Cation efflux system protein (BT_2687), Bacteroides thetaiotaomicron [Q8A4B6]

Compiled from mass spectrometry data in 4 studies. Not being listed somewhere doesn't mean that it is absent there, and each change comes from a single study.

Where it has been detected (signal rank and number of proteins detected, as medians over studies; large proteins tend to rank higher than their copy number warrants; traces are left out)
- cultured cells	#330 of 2000 (3 studies, 270 to 720)
- cultured cells (Bacteroides thetaiotaomicron with Agathobacter rectalis)	#860 of 2000 (1 study)

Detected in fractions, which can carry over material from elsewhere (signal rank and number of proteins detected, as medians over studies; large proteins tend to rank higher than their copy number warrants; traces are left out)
- cultured cells, membranes	#170 of 3200 (1 study)

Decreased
- egg-white protein vs glucose as sole carbon source — Bacteroides thetaiotaomicron VPI-5482 cultures in minimal medium — 2.1x (n=3)
- mucin vs glucose as sole carbon source — Bacteroides thetaiotaomicron VPI-5482 cultures in minimal medium — 1.6x (n=3)